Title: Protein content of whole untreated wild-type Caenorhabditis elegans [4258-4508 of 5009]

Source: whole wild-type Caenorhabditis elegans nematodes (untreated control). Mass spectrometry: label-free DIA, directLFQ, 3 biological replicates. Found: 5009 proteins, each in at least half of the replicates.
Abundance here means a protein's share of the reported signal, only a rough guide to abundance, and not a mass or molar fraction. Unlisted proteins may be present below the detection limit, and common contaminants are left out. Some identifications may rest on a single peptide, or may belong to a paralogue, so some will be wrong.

4258. Cytochrome b-c1 complex subunit 8 (CELE_R07E4.3)	2.6 ppm
4259. C-type lectin domain-containing protein (clec-66)	2.6 ppm
4260. 1-phosphatidylinositol 4,5-bisphosphate phosphodiesterase beta egl-8 (egl-8)	2.6 ppm
4261. glucuronosyltransferase (ugt-63)	2.6 ppm
4262. WW domain-containing protein ZK1098.1 (prp-40)	2.6 ppm, found in 2 of 3
4263. RING finger protein nhl-1 (nhl-1)	2.5 ppm
4264. Variant SH3 domain protein (rimb-1)	2.5 ppm, found in 2 of 3
4265. Nuclear Hormone Receptor family (nhr-254)	2.5 ppm, found in 2 of 3
4266. Alpha-(1,6)-fucosyltransferase (fut-8)	2.5 ppm
4267. Troponin C, isoform 2 (tnc-2)	2.5 ppm, found in 2 of 3
4268. Sphingomyelin phosphodiesterase 4 (CELE_R05D11.9)	2.5 ppm
4269. Glutaredoxin domain-containing protein (CELE_F26F4.9)	2.5 ppm
4270. DNA polymerase alpha subunit B (div-1)	2.5 ppm
4271. C-type lectin domain-containing protein (clec-84)	2.5 ppm
4272. TFG domain-containing protein (B0205.8)	2.5 ppm
4273. 3'-5' exonuclease domain-containing protein (CELE_Y57A10A.13)	2.5 ppm
4274. C3H1-type domain-containing protein (CELE_T23B5.3)	2.5 ppm
4275. RING-type domain-containing protein (CELE_Y73C8C.3)	2.5 ppm
4276. Clc-like protein (clc-6)	2.5 ppm, found in 2 of 3
4277. Transmembrane protein 131 homolog (tmem-131)	2.5 ppm
4278. PDZ domain-containing protein (CELE_F26F4.2)	2.5 ppm, found in 2 of 3
4279. Complex III subunit 9 (C14B9.10)	2.5 ppm
4280. GATA-type domain-containing protein (lin-66)	2.5 ppm
4281. BPH_3 domain-containing protein (CELE_F08B6.1)	2.5 ppm
4282. Serine/threonine-protein kinase RIO3 (riok-3)	2.5 ppm
4283. Putative pyridoxamine 5'-phosphate oxidase (F57B9.1)	2.5 ppm, found in 2 of 3
4284. t-SNARE coiled-coil homology domain-containing protein (syx-18)	2.5 ppm
4285. GATOR2 complex protein MIO zinc-ribbon like domain-containing protein (CELE_F39C12.1)	2.5 ppm
4286. Peptidase M14 carboxypeptidase A domain-containing protein (cpd-1)	2.5 ppm
4287. MRH domain-containing protein (CELE_F48E8.4)	2.5 ppm
4288. Serine/threonine-protein kinase SULU (kin-18)	2.5 ppm
4289. Glutaredoxin-1 (glrx-10)	2.5 ppm
4290. phospholipase A2 (C45B2.6)	2.5 ppm
4291. SSD domain-containing protein (ptr-22)	2.5 ppm, found in 2 of 3
4292. Dynein Heavy Chain (dhc-3)	2.5 ppm
4293. DNA repair protein REV1 (rev-1)	2.5 ppm, found in 2 of 3
4294. Calponin-homology (CH) domain-containing protein (aspm-1)	2.5 ppm
4295. C-type lectin domain-containing protein (clec-85)	2.5 ppm
4296. RNA polymerase II-associated protein 1 N-terminal domain-containing protein (CELE_F56B3.4)	2.4 ppm
4297. Phosphoserine phosphatase (CELE_Y62E10A.13)	2.4 ppm
4298. Moesin/ezrin/radixin homolog 1 (frm-3)	2.4 ppm, found in 2 of 3
4299. Myotubularin-related protein 9 (mtm-9)	2.4 ppm
4300. CWF19-like protein 1 homolog (cwf-19L1)	2.4 ppm
4301. PHD finger protein 10 (phf-10)	2.4 ppm
4302. RRM domain-containing protein (hrpa-2)	2.4 ppm, found in 2 of 3
4303. Methyltransferase FkbM domain-containing protein (C31B8.12)	2.4 ppm
4304. Peptidyl-prolyl cis-trans isomerase 6 (cyn-6)	2.4 ppm
4305. ABC transmembrane type-1 domain-containing protein (mrp-3)	2.4 ppm
4306. non-specific serine/threonine protein kinase (vps-15)	2.4 ppm, found in 2 of 3
4307. Lipase_GDSL domain-containing protein (CELE_W02B12.1)	2.4 ppm, found in 2 of 3
4308. NTF2-related export protein (nxt-1)	2.4 ppm
4309. Uncharacterized protein (CELE_T28C6.3)	2.4 ppm
4310. Galectin (lec-11)	2.4 ppm, found in 2 of 3
4311. CDK-activating kinase assembly factor MAT1 (mnat-1)	2.4 ppm
4312. Major sperm protein (CELE_K07F5.7)	2.4 ppm
4313. UPF0376 protein F10G2.1 (F10G2.1)	2.4 ppm
4314. Ig-like domain-containing protein (spe-45)	2.4 ppm
4315. Probable dolichol-phosphate mannosyltransferase subunit 3 (dpm-3)	2.4 ppm
4316. Sentrin-specific protease (ulp-1)	2.4 ppm
4317. Transmembrane protein (CELE_ZK688.11)	2.4 ppm
4318. Uncharacterized protein C48B4.6 (C48B4.6)	2.4 ppm, found in 2 of 3
4319. Phosphate carrier protein, mitochondrial (C14C10.1)	2.4 ppm, found in 2 of 3
4320. UDP-glucuronate decarboxylase (sqv-1)	2.4 ppm
4321. Zwei Ig domain protein zig-6 (zig-6)	2.4 ppm, found in 2 of 3
4322. F-box domain-containing protein (fbxa-42)	2.4 ppm
4323. HotDog ACOT-type domain-containing protein (CELE_T22B7.7)	2.4 ppm
4324. RING-type E3 ubiquitin transferase (CELE_F10D7.5)	2.4 ppm
4325. Armadillo repeat-containing protein 1 (CELE_K05C4.7)	2.4 ppm
4326. DUF3402 domain-containing protein (farl-11)	2.4 ppm
4327. DNA/RNA-binding domain-containing protein (smg-7)	2.3 ppm
4328. BTB domain-containing protein (CELE_F56F11.2)	2.3 ppm
4329. Secreted protein (CELE_R105.1)	2.3 ppm, found in 2 of 3
4330. Major facilitator superfamily (MFS) profile domain-containing protein (vnut-1)	2.3 ppm
4331. BPL/LPL catalytic domain-containing protein (bpl-1)	2.3 ppm
4332. Nematode cuticle collagen N-terminal domain-containing protein (dpy-9)	2.3 ppm
4333. Chondroitin proteoglycan 4 domain-containing protein (gldi-5)	2.3 ppm
4334. Protein-tyrosine phosphatase (CELE_F10G8.1)	2.3 ppm
4335. N-acetyltransferase 9-like protein (Y67D2.5)	2.3 ppm
4336. Metallo-beta-lactamase domain-containing protein (ethe-1)	2.3 ppm
4337. CAF1B/HIR1 beta-propeller domain-containing protein (chaf-2)	2.3 ppm, found in 2 of 3
4338. R151.8A protein (R151.8A)	2.3 ppm, found in 2 of 3
4339. Alpha/beta hydrolase domain-containing protein aho-3 (aho-3)	2.3 ppm
4340. Glutathione S-transferase omega (C02D5.4)	2.3 ppm
4341. Uncharacterized protein (CELE_K07E3.9)	2.3 ppm, found in 2 of 3
4342. Beta,beta-carotene 9',10'-oxygenase (bcmo-2)	2.3 ppm
4343. Defective in germ line development protein 3 (gld-3)	2.3 ppm
4344. small monomeric GTPase (rap-2)	2.3 ppm
4345. Cuticle collagen dpy-2 (dpy-2)	2.3 ppm
4346. START domain-containing protein (tag-340)	2.3 ppm
4347. NADP-dependent oxidoreductase domain-containing protein (C01G5.5)	2.3 ppm
4348. Schlafen-like protein 2 (tofu-2)	2.3 ppm, found in 2 of 3
4349. Nuclear receptor (nhr-173)	2.3 ppm, found in 2 of 3
4350. WD Repeat protein (wdr-60)	2.2 ppm
4351. Small subunit of serine palmitoyltransferase (CELE_F13H10.8)	2.2 ppm
4352. Carboxypeptidase (ctsa-4.2)	2.2 ppm, found in 2 of 3
4353. Uncharacterized protein C02F5.5 (C02F5.5)	2.2 ppm
4354. Inositol polyphosphate-4-phosphatase (inpp-4b)	2.2 ppm
4355. Polyprenal reductase (srdf-3)	2.2 ppm
4356. Amino acid transporter transmembrane domain-containing protein (slc-36.1)	2.2 ppm
4357. DUF281 domain-containing protein (C50F2.4)	2.2 ppm
4358. Beta-galactosidase (bgal-1)	2.2 ppm
4359. Protein FRG1 homolog (frg-1)	2.2 ppm
4360. Uncharacterized protein C18H9.6 (C18H9.6)	2.2 ppm
4361. Pre-rRNA-processing protein TSR2 homolog (tsr-2)	2.2 ppm
4362. RUN domain-containing protein (rund-1)	2.2 ppm, found in 2 of 3
4363. F-box C protein (fbxc-52)	2.2 ppm
4364. U6 snRNA-associated Sm-like protein LSm3 (lsm-3)	2.2 ppm
4365. Serpentine Receptor, class T (CELE_F29B9.8)	2.2 ppm
4366. Major facilitator superfamily (MFS) profile domain-containing protein (C35A5.3)	2.2 ppm
4367. Acetyl-coenzyme A transporter 1 (CELE_T26C5.3)	2.2 ppm
4368. H/ACA ribonucleoprotein complex non-core subunit NAF1 (CELE_F25H8.2)	2.2 ppm
4369. Rod_C domain-containing protein (CELE_F56G4.6)	2.2 ppm, found in 2 of 3
4370. Trafficking protein particle complex subunit 5 (trpp-5)	2.2 ppm
4371. Conserved oligomeric Golgi complex subunit 2 (cogc-2)	2.2 ppm
4372. SAM domain-containing protein (mlt-3)	2.2 ppm
4373. Mediator of RNA polymerase II transcription subunit 18 (mdt-18)	2.2 ppm
4374. Matrix metalloproteinase-C (zmp-3)	2.2 ppm
4375. Cytosolic carboxypeptidase 1 (ccpp-1)	2.2 ppm
4376. FH2 domain-containing protein (CELE_F41G3.3)	2.2 ppm
4377. Ceramide glucosyltransferase 3 (cgt-3)	2.2 ppm, found in 2 of 3
4378. C6 domain-containing protein (CELE_F08F1.4)	2.2 ppm, found in 2 of 3
4379. Protein-cysteine N-palmitoyltransferase HHAT (hhat-1)	2.2 ppm
4380. Copper transport protein (CELE_F27C1.2)	2.2 ppm
4381. HEAT repeat-containing protein 5B (soap-1)	2.2 ppm
4382. Kinesin-like protein (zen-4)	2.2 ppm
4383. Transmembrane protein 201 homolog (samp-1)	2.2 ppm
4384. Incenp-like protein ICP-1 (icp-1)	2.2 ppm
4385. WD repeat-containing protein wdr-5.3 (wdr-5.3)	2.2 ppm
4386. Aminoacyl-transfer RNA synthetases class-II family profile domain-containing protein (dars-2)	2.2 ppm, found in 2 of 3
4387. Adiponectin receptor protein (paqr-2)	2.1 ppm
4388. Phosphatidylinositol glycan, class T (pigt-1)	2.1 ppm
4389. DNA-directed RNA polymerase RpoA/D/Rpb3-type domain-containing protein (rpb-3)	2.1 ppm
4390. Hikeshi-like domain-containing protein (CELE_F42A6.6)	2.1 ppm
4391. Kinesin motor domain-containing protein (klp-15)	2.1 ppm
4392. MARVEL domain-containing protein (CELE_R148.4)	2.1 ppm
4393. Ribonuclease H2 subunit A (rnh-2)	2.1 ppm
4394. SMP-LTD domain-containing protein (tex-2)	2.1 ppm
4395. Aquaporin (aqp-4)	2.1 ppm
4396. Ubiquitin-fold modifier-conjugating enzyme 1 (ufc-1)	2.1 ppm
4397. Protein-lysine N-methyltransferase M142.8 (M142.8)	2.1 ppm, found in 2 of 3
4398. Serine/threonine-protein kinase max-2 (max-2)	2.1 ppm
4399. Aldose 1-epimerase (C01B4.6)	2.1 ppm, found in 2 of 3
4400. Thioredoxin reductase-like selenoprotein T homolog selt-1.1 (selt-1.1)	2.1 ppm
4401. ABC transporter ced-7 (ced-7)	2.1 ppm
4402. Probable Golgi transport protein 1 (eas-1)	2.1 ppm, found in 2 of 3
4403. RNA polymerase II transcription factor SIII p18 subunit (elb-1)	2.1 ppm
4404. EF-hand domain-containing protein (ncs-3)	2.1 ppm
4405. BSD domain-containing protein (gtf-2h1)	2.1 ppm, found in 2 of 3
4406. Transmembrane protein 135 homolog (tmem-135)	2.1 ppm
4407. Smu-2 suppressor of mec-8 and unc-52 protein (smu-2)	2.1 ppm, found in 2 of 3
4408. Ground-like domain-containing protein (grl-4)	2.1 ppm
4409. WD and tetratricopeptide repeats protein 1 (adpr-1)	2.1 ppm, found in 2 of 3
4410. Nuclear speckle splicing regulatory protein 1 homolog (ccdc-55)	2.1 ppm, found in 2 of 3
4411. Transthyretin-like family protein (ttr-6)	2.1 ppm
4412. Cadherin-related hmr-1 (hmr-1)	2.1 ppm
4413. Probable 3',5'-cyclic phosphodiesterase pde-3 (pde-3)	2.1 ppm, found in 2 of 3
4414. G2/mitotic-specific cyclin-B3 (cyb-3)	2.1 ppm
4415. Sop-2-related protein 1 (sor-1)	2.1 ppm
4416. Major sperm protein 78 (msp-78)	2.1 ppm
4417. Rad60/SUMO-like domain-containing protein (CELE_T04A8.8)	2.1 ppm
4418. Lysosomal acid phosphatase (pho-7)	2.1 ppm, found in 2 of 3
4419. Major sperm protein (CELE_F58E6.5)	2.1 ppm
4420. F-box domain-containing protein (fbxl-4)	2.1 ppm
4421. Cuticle collagen rol-6 (rol-6)	2.1 ppm
4422. Putative calcium-binding mitochondrial carrier F55A11.4 (F55A11.4)	2.1 ppm
4423. LIPaSe related (lips-15)	2.1 ppm
4424. Serine/threonine-protein phosphatase 4 regulatory subunit 4 (CELE_F46C5.6)	2.1 ppm
4425. VWFA domain-containing protein (CELE_T25G12.6)	2.1 ppm, found in 2 of 3
4426. Serine/threonine-protein kinase sel-5 (sel-5)	2 ppm
4427. UPF0046 protein K07C11.7 (K07C11.7)	2 ppm, found in 2 of 3
4428. Glycosyltransferase family 92 protein (CELE_T06A1.5)	2 ppm
4429. Prokaryotic-type class I peptide chain release factors domain-containing protein (CELE_T23B5.4)	2 ppm
4430. SH3 domain-containing protein (pix-1)	2 ppm
4431. Nuclear hormone receptor family member nhr-49 (nhr-49)	2 ppm
4432. Probable ADP-dependent glucokinase (C50D2.7)	2 ppm
4433. Fibrinogen C-terminal domain-containing protein (CELE_Y43C5A.2)	2 ppm
4434. Neur_chan_memb domain-containing protein (CELE_T22B2.5)	2 ppm, found in 2 of 3
4435. UBA domain-containing protein (spe-48)	2 ppm
4436. LDL receptor repeat-containing protein egg-2 (egg-2)	2 ppm, found in 2 of 3
4437. Sulfhydryl oxidase (CELE_T10H10.2)	2 ppm
4438. Long Arms of the Bivalent protein (lab-2)	2 ppm
4439. Lysophosphatidylinositol acyltransferase 10 (bus-18)	2 ppm, found in 2 of 3
4440. COLlagen (col-135)	2 ppm, found in 2 of 3
4441. Gamma-secretase subunit aph-1 (aph-1)	2 ppm, found in 2 of 3
4442. 3-oxo-5alpha-steroid 4-dehydrogenase (NADP(+)) (srdf-2.2)	2 ppm
4443. Cuticle collagen dpy-7 (dpy-7)	2 ppm
4444. Mitochondrial cytochrome c oxidase subunit VIc/VIIs domain-containing protein (CELE_Y111B2A.2)	2 ppm, found in 2 of 3
4445. E3 ubiquitin-protein ligase (CELE_F10G7.10)	2 ppm
4446. AT hook Transcription Factor family (attf-6)	2 ppm
4447. Transmembrane protein 53 (CELE_T24H10.4)	2 ppm
4448. Protein tfg-1 (tfg-1)	2 ppm, found in 2 of 3
4449. UNC93-like protein MFSD11 (plep-1)	2 ppm
4450. Protein timeless homolog (tim-1)	2 ppm
4451. Protein phosphatase (CELE_W09D10.4)	2 ppm
4452. TLC domain-containing protein (CELE_K12H6.6)	2 ppm
4453. Probable methylthioribulose-1-phosphate dehydratase (ZC373.5)	2 ppm
4454. Ubiquitin-like modifier-activating enzyme ATG7 (atg-7)	2 ppm
4455. Acetylcholine receptor-like protein cup-4 (lgc-25)	2 ppm
4456. Ras modification protein ERF4 (CELE_Y57G11C.33)	2 ppm
4457. Bestrophin homolog 15 (best-15)	2 ppm
4458. Major facilitator superfamily (MFS) profile domain-containing protein (CELE_F11A5.9)	2 ppm
4459. Probable NADH dehydrogenase [ubiquinone] iron-sulfur protein 6, mitochondrial (nduf-6)	2 ppm
4460. P-type domain-containing protein (aagr-1)	2 ppm, found in 2 of 3
4461. Uncharacterized protein ZK632.9 (ZK632.9)	2 ppm
4462. CYtochrome P450 family (cyp-33c7)	2 ppm
4463. Ubiquitin-like domain-containing protein (CELE_F54D10.7)	2 ppm
4464. Adenosine deaminase-like protein (adal-1)	1.9 ppm
4465. pre-mRNA 3' end processing protein pfs-2 (pfs-2)	1.9 ppm
4466. Cytochrome c oxidase assembly protein COX14 (CELE_T07A9.15)	1.9 ppm
4467. U2 snRNP-associated SURP motif-containing protein (sap-140)	1.9 ppm
4468. Major facilitator superfamily (MFS) profile domain-containing protein (CELE_T02B11.6)	1.9 ppm, found in 2 of 3
4469. GTL-1 (gtl-1)	1.9 ppm
4470. 60S ribosomal protein L23 (CELE_F45E12.5)	1.9 ppm
4471. Lipase_GDSL domain-containing protein (CELE_F36A2.9)	1.9 ppm
4472. Integrator complex subunit 1 RPB2-binding domain-containing protein (ints-1)	1.9 ppm
4473. Charged multivesicular body protein 1b (did-2)	1.9 ppm
4474. CRIB domain-containing protein (wsp-1)	1.9 ppm
4475. Elongator complex protein 5 (CELE_W09B6.4)	1.9 ppm
4476. Schlafen-like protein 1 (tofu-1)	1.9 ppm
4477. Anaphase-promoting complex subunit 1 (C04B4.4)	1.9 ppm
4478. Vacuolar fusion protein CCZ1 homolog (ccz-1)	1.9 ppm
4479. Ubiquitin carboxyl-terminal hydrolase (CELE_Y55F3AM.9)	1.9 ppm, found in 2 of 3
4480. Cilia- and flagella-associated protein 20 (cfap-20)	1.9 ppm
4481. CWF19-like protein 2 homolog (cwf-19L2)	1.9 ppm
4482. Phosphorylase b kinase regulatory subunit (CELE_Y67D8A.2)	1.9 ppm
4483. EF-hand domain-containing protein (chpf-1)	1.9 ppm
4484. Protein lgg-2 (lgg-2)	1.9 ppm, found in 2 of 3
4485. 3-deoxy-7-phosphoheptulonate synthase (CELE_W01B6.4)	1.9 ppm, found in 2 of 3
4486. Major facilitator superfamily (MFS) profile domain-containing protein (vpat-1)	1.9 ppm
4487. RING-type domain-containing protein (CELE_T20F5.7)	1.9 ppm
4488. WW domain-containing protein (wac-1.1)	1.9 ppm
4489. Nuclear hormone receptor family member nhr-57 (nhr-57/nhr-115/nhr-86)	1.9 ppm, found in 2 of 3
4490. Rab-GAP TBC domain-containing protein (tbc-17)	1.9 ppm
4491. Autophagy-related protein 11 C-terminal domain-containing protein (epg-7)	1.8 ppm
4492. DNA N6-methyl adenine demethylase (nmad-1)	1.8 ppm
4493. Ectonucleotide pyrophosphatase/phosphodiesterase C27A7.1 (enpp-1)	1.8 ppm
4494. Breast cancer type 2 susceptibility protein homolog (CELE_K01H12.4)	1.8 ppm
4495. Piwi domain-containing protein (CELE_Y104H12D.2)	1.8 ppm
4496. Acid phosphatase-like protein 2 (CELE_ZK792.1)	1.8 ppm
4497. Putative nudix hydrolase 2 (ndx-2)	1.8 ppm
4498. E3 ubiquitin-protein ligase RBBP6 (rbpl-1)	1.8 ppm, found in 2 of 3
4499. BPTI/Kunitz inhibitor domain-containing protein (CELE_T21D12.12)	1.8 ppm
4500. Nucleotide PPase (dod-18)	1.8 ppm
4501. Molybdate-anion transporter (samt-1)	1.8 ppm
4502. Transmembrane protein 53 (C09B8.4)	1.8 ppm
4503. Pharynx and intestine in excess protein 1 (pie-1)	1.8 ppm
4504. Mab-21 domain-containing protein (C17H12.2)	1.8 ppm, found in 2 of 3
4505. BEN domain-containing protein (CELE_F12F6.1)	1.8 ppm
4506. Gamma-glutamyltranspeptidase 1 (CELE_Y7A9A.1)	1.8 ppm
4507. RNA-binding protein pos-1 (pos-1)	1.8 ppm, found in 2 of 3
4508. Innexin (inx-9)	1.8 ppm